# RD21A (Cysteine proteinase RD21A), Arabidopsis thaliana

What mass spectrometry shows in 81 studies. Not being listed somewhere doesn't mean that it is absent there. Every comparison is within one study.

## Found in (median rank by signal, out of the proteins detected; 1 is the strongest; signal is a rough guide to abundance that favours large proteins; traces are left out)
root — rank 180 of 4800 (7 studies, 20 to 1100)
seedling — rank 290 of 3800 (21 studies, middle half 210 to 540)
leaf — rank 260 of 2300 (16 studies, middle half 200 to 330)
leaf trichomes — rank 170 of 940 (1 study)
leaf epidermis (Arabidopsis thaliana with Fusarium graminearum) — rank 360 of 3600 (1 study)
seedling (Arabidopsis thaliana with Actinacidiphila cocklensis) — rank 310 of 2400 (1 study)
leaf epidermis — rank 390 of 3700 (1 study)
seedling (Arabidopsis thaliana with Actinacidiphila bryophytorum) — rank 340 of 2400 (1 study)
shoot — rank 490 of 4100 (6 studies, 55 to 1400)
rosette — rank 400 of 2500 (5 studies, 170 to 530)
cultured cells — rank 640 of 5100 (2 studies, 620 to 670)
whole plant — rank 620 of 4600 (5 studies, 180 to 1000)
seed — rank 940 of 7800 (1 study)
dry seed — rank 630 of 2800 (1 study)
embryo — rank 650 of 1900 (1 study)
cell suspension culture — rank 1300 of 4800 (1 study)
mature pollen — rank 2300 of 3700 (1 study)

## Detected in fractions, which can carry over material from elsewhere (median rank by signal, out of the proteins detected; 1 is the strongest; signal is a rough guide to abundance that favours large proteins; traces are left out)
seedling, heat-stable proteome — rank 42 of 650 (1 study)
seedling-fungus co-culture, culture medium (Arabidopsis thaliana with Trichoderma harzianum) — rank 56 of 560 (1 study)
hypocotyl, membranes — rank 120 of 910 (1 study)
leaf, membranes — rank 240 of 2600 (1 study)
leaf apoplast, apoplastic fluid (Arabidopsis thaliana with Albugo laibachii) — rank 230 of 2000 (1 study)
leaf, apoplastic fluid — rank 190 of 1300 (1 study)
leaf apoplast, apoplastic fluid — rank 240 of 1400 (2 studies, 230 to 250)
leaf, ammonium sulfate fraction — rank 240 of 1300 (1 study)
leaf, thylakoid membranes — rank 300 of 2000 (1 study)
cotyledon, soluble fraction — rank 290 of 1800 (1 study)
seed, monosomes — rank 630 of 6300 (1 study)
chloroplasts — rank 500 of 3700 (1 study)
leaf apoplast, apoplastic fluid (Arabidopsis thaliana with Albugo candida) — rank 400 of 2000 (1 study)
root, plasma membrane — rank 700 of 4800 (1 study)
seed, polysomes — rank 780 of 5300 (1 study)
hypocotyl, cytosol — rank 590 of 2900 (1 study)
leaf, cell wall — rank 620 of 2300 (1 study)
shoot, thylakoids — rank 780 of 2600 (1 study)
cell suspension culture, soluble fraction — rank 1700 of 6000 (1 study)

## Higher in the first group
rosette leaves of hydroponically grown Arabidopsis thaliana Col-0 plants | simultaneous copper and iron deficiency vs control | 1.5x (n=4)
seeds of Arabidopsis thaliana Col-0 | 48 h vs 26 h after imbibition | 17x (n=3)
seeds of Arabidopsis thaliana Col-0 | 72 h vs 48 h after imbibition | 1.9x (n=3)
seeds of Arabidopsis thaliana accession Col-0 | imbibed (48 h) vs freshly harvested seeds, polysomal fraction | 3.7x (n=3)
seedlings of Arabidopsis thaliana Col-0 | 150 mM NaCl for 2 days vs untreated, in Col-0 | 2x (n=3)
whole Arabidopsis thaliana plants | var1-1 mutant vs wild type, under cold stress at 12 °C | 1.6x (n=3)
Arabidopsis thaliana cell suspension cultures | light-grown vs dark-grown | 4x (n=4)
Arabidopsis thaliana Col-0 plants | carbon starvation vs control with carbon | 4.8x (n=4)
Arabidopsis thaliana Col-0 plants | nitrogen starvation vs control with nitrogen | 5.1x (n=4)
Arabidopsis thaliana plants | carbon starvation vs control with carbon, in atg5 knockout | 3.8x (n=4)
Arabidopsis thaliana plants | nitrogen starvation vs control with nitrogen, in atg5 knockout | 8.1x (n=4); this study has 4 more such comparisons

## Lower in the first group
roots of 11-day-old Arabidopsis thaliana seedlings | 10 mM KNO3 vs 1 mM KNO3, in Col-0 wild type | 1.8x (n=4)
roots of 11-day-old Arabidopsis thaliana seedlings | 10 mM KNO3 vs 1 mM KNO3, in anac mutant | 1.8x (n=3)
apoplastic cell wall-associated proteins extracted with CaCl2 from rosettes of Arabidopsis thaliana accession Col-0 | cold acclimation vs non-acclimated | 2.9x (n=4)
seeds of Arabidopsis thaliana accession Cvi-0 | imbibed (48 h) vs after-ripened seeds, monosomal fraction | 2.3x (n=3)
seeds of Arabidopsis thaliana accession Cvi-0 vs seeds of Arabidopsis thaliana accession Col-0 | Cvi-0 vs Col-0, imbibed seeds, monosomal fraction | 2.7x (n=3)
seeds of Arabidopsis thaliana accession Cvi-0 vs seeds of Arabidopsis thaliana accession Col-0 | Cvi-0 vs Col-0, imbibed seeds, polysomal fraction | 6.1x (n=3)
rof1 rof2 double mutant Arabidopsis thaliana seedlings vs wild-type Arabidopsis thaliana seedlings | rof1 rof2 double mutant vs wild type, both at 22 °C | 1.8x (n=3)

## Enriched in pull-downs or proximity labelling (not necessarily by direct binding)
anti-GFP pull-downs from leaves of adult Arabidopsis thaliana plants inoculated with Pseudomonas syringae pv. tomato DC3000 hrcC- | YFP-RH3 pull-down vs untransformed control, Pst DC3000 hrcC- inoculated | 3.4x (n=3)
anti-GFP pull-downs from leaves of adult Arabidopsis thaliana plants inoculated with Pseudomonas syringae pv. tomato DC3000 (HopZ1a) | YFP-RH3 pull-down vs untransformed control, Pst DC3000 (HopZ1a) inoculated | 3.9x (n=3)
anti-GFP pull-downs from three-week-old Arabidopsis thaliana plants | SWP73B-YFP pull-down vs YFP-only control | 4.1x (n=6)
anti-GFP pull-downs from three-week-old Arabidopsis thaliana plants | SWP73A-YFP pull-down vs YFP-only control | 2.9x (n=6)
anti-GFP pull-downs from three-week-old Arabidopsis thaliana plants | SWI3D-YFP pull-down vs YFP-only control | 2.3x (n=3)
streptavidin pull-downs of biotinylated proteins from Arabidopsis thaliana seedlings expressing TurboID | ERC1-TurboID pull-down vs TurboID alone | 3.5x (n=3)
anti-GFP pull-downs from 3-week-old Arabidopsis thaliana plants | AtMC3-GFP pull-down vs wild-type (no GFP) pull-down, both well-watered | 2x (n=4)